Title: DIS3-like exonuclease 1 (Dis3l) in Mus musculus

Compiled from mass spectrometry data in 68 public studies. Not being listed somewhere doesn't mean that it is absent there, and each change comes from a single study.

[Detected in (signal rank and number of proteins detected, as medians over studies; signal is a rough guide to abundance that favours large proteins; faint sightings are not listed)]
activated CD4+ T cells | #1400 of 4600 (2 studies, 1400 to 1500)
blood myeloid cells | #1800 of 6000 (1 study)
lung adenocarcinoma cells | #2000 of 5500 (1 study)
naive CD4+ T cells | #1800 of 4200 (2 studies, 1500 to 2200)
subcutaneous white adipose tissue | #2400 of 6100 (1 study)
MIN6 cells | #2900 of 8300 (1 study)
pancreas | #3200 of 7900 (1 study)
bone marrow-derived macrophages | #3200 of 7800 (1 study)
lung | #3200 of 7700 (2 studies, 2700 to 3800)
lymph node T cells | #3200 of 7000 (1 study)
stomach | #3500 of 7700 (2 studies, 2200 to 4800)
gonadal adipose tissue | #3200 of 6400 (1 study)
B cells | #3300 of 6800 (2 studies)
activated B cells | #3600 of 7800 (2 studies, 3000 to 4100)
naive CD8+ T cells | #2700 of 4300 (1 study)
B16-F10 cells | #3600 of 7400 (1 study)
blood progenitor cells | #3800 of 8300 (1 study)
CD4+ T cells | #3600 of 7100 (3 studies, 3200 to 4900)
T cells | #3300 of 6100 (1 study)
kidney | #4100 of 8200 (3 studies, 2500 to 5200)
Th2 cells | #3900 of 7200 (2 studies, 3100 to 4600)
spleen | #4100 of 7500 (5 studies, 1600 to 5600)
embryonic stem cells | #4000 of 7200 (3 studies, 2500 to 5000)
spleen B cells | #3700 of 5900 (2 studies, 3500 to 3800)
spinal cord macrophages | #4400 of 8400 (1 study)
ML-1 cells | #4000 of 7000 (1 study)
IMG microglial cells | #4400 of 8300 (1 study)
activated splenocytes | #3400 of 5000 (1 study)
MH22a cells | #3800 of 6300 (1 study)
glomeruli | #4800 of 9700 (1 study)
striatum | #4800 of 8800 (1 study)
CD8+ T cells | #4300 of 6900 (4 studies, 4200 to 4400)
liver | #4500 of 7300 (13 studies, middle half 4000 to 5000)
NSC-34 cells | #4200 of 6300 (1 study)
hepatoma cells | #5000 of 8600 (1 study)
microglia | #4600 of 7400 (1 study)
femur | #4400 of 6200 (1 study)
posterior presomitic mesoderm | #4900 of 7800 (1 study)
C2C12 cells | #4700 of 7200 (1 study)
bone marrow | #4900 of 7600 (2 studies, 4000 to 5800)
colon epithelial cells | #5000 of 7700 (1 study)
fibroblasts | #5100 of 7900 (1 study)
embryonic fibroblasts | #5300 of 8400 (2 studies, 4800 to 5800)
somites | #5000 of 7500 (1 study)
anterior presomitic mesoderm | #5100 of 7500 (1 study)
testis | #5800 of 9500 (2 studies, 5400 to 6200)
brain | #5800 of 9400 (3 studies, 2900 to 6500)
thymus | #5500 of 8000 (1 study)

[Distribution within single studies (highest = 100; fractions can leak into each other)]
subcutaneous white adipose tissue 100, gonadal adipose tissue 64, lung 54, liver 49, down to brain 24

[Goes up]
mouse embryonic stem cells (E14TG2a) differentiated towards epiblast-like cells | 48 h of epiblast-like cell induction vs untreated | 2.1× (n=4)
mouse embryonic stem cells (E14TG2a) differentiated towards epiblast-like cells | 72 h of epiblast-like cell induction vs untreated | 1.5× (n=4)
sorted male germ cells from mouse testis | round spermatids vs late diplotene spermatocytes | 3.4× (n=3)
sorted male germ cells from mouse testis | early pachytene vs zygotene spermatocytes | 2.5× (n=3)

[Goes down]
B cells purified from lymph nodes of adult C57BL/6 mice | anti-CD40 (40 h) vs naive | 1.8× (n=3)
B cells purified from lymph nodes of adult C57BL/6 mice | anti-CD40 + IL-4 (40 h) vs naive | 2.2× (n=3)
B cells purified from lymph nodes of adult C57BL/6 mice | anti-IgM (40 h) vs naive | 2.2× (n=3)
B cells purified from lymph nodes of adult C57BL/6 mice | anti-IgM + anti-CD40 (40 h) vs naive | 2.7× (n=3); this study has 2 more such comparisons
mouse C2C12 myoblast cells | Psme3 siRNA vs control luciferase siRNA | 1.7× (n=2)
C2C12 mouse myoblast cell lysates | Igf2 GGCT motif deletion vs wild type | 1.5×
liver of adult male mice | fast food-mimicking diet vs low-fat diet, both at 22 °C for 24 weeks | 2× (n=6)
cultured primary mouse mast cells | IL-4 vs untreated | 1.7× (n=4)

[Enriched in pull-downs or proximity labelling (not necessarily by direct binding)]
anti-GFP pull-downs from liver of Dis3l-GFP knock-in mice and wild-type mice | DIS3L-GFP pull-down vs wild-type mock pull-down | quantified only in Liver DIS3L-GFP (n=2)

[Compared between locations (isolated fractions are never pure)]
Mus musculus | liver vs brain | 1.7× higher (n=2)